mcm-7, DNA helicase in Caenorhabditis elegans [O16297]

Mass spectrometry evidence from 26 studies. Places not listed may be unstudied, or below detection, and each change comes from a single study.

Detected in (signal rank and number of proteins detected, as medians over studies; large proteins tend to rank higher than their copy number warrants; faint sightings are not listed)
  embryo; rank 260 of 1900 (1 study)
  whole animal; rank 870 of 4700 (4 studies, 810 to 1200)
  whole worm; rank 510 of 1400 (1 study)
  whole body; rank 1300 of 4900 (6 studies, 480 to 2300)
  gonad; rank 980 of 2500 (1 study)
  whole organism; rank 1300 of 4100 (6 studies, 630 to 1400)
  young adult; rank 1600 of 5200 (2 studies, 1300 to 1800)
  larva; rank 1500 of 3300 (1 study)
  adult worm; rank 1300 of 1900 (1 study)

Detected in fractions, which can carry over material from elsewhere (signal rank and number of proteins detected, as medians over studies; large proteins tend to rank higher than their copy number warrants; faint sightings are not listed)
  whole animal, insoluble fraction; rank 700 of 3900 (1 study)
  whole animal, polysomes; rank 650 of 2900 (1 study)

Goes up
  insoluble protein aggregates from Caenorhabditis elegans | day 6 vs day 0, wild type | 2.2× (n=3)
  insoluble fraction of lysate from non-synchronized hsp-17 deletion Caenorhabditis elegans heated at 37 °C | added Sip1 vs no added chaperone | 1.6× (n=4)
  whole adult C. elegans worms | day 5 vs day 1 of adulthood, wild type | 1.8× (n=4)
  whole adult C. elegans worms | day 15 vs day 1 of adulthood, wild type | 1.8× (n=4)
  1-day-old adult Caenorhabditis elegans wild-type worms | cisplatin (300 ug/ml, 6 h) vs untreated | 1.4× (n=4)
  1-day-old adult Caenorhabditis elegans sek-1 mutant worms | cisplatin (300 ug/ml, 6 h) vs untreated, in sek-1 mutants | 1.4× (n=4)

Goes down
  whole L1 larvae of Caenorhabditis elegans (wild type N2) | UV-B (60 mJ/cm2, 6 h) vs mock treatment | 1.6× (n=5)
  whole L1 larvae of Caenorhabditis elegans lin-52(n771) mutants | UV-B (60 mJ/cm2, 6 h) vs mock treatment | 1.6× (n=5)
  soluble fraction of lysate from non-synchronized hsp-17 deletion Caenorhabditis elegans heated at 37 °C | added Sip1 vs no added chaperone | 3.2× (n=4)
  whole adult Caenorhabditis elegans worms fed E. coli HT115 | tif-1A RNAi vs control RNAi at adult day 12 | 1.7× (n=5)
  whole adult Caenorhabditis elegans npr-8 mutant worms | Pseudomonas aeruginosa PA14 infection vs E. coli OP50 in npr-8 mutant worms | 2.4× (n=5)

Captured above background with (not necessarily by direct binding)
  antiserum co-immunoprecipitations from lysate of mixed-stage Caenorhabditis elegans worms | Sip1 pull-down vs pre-immune serum control, at 37 °C | 4× (n=3)
  antiserum co-immunoprecipitations from lysate of mixed-stage Caenorhabditis elegans worms | Hsp16.2 pull-down vs pre-immune serum control, at 37 °C | 4.9× (n=3)

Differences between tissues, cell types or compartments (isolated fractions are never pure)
  Caenorhabditis elegans | gonad vs intestine, tissue pooled from five worms | quantified only in gonad, 5 worms (n=4)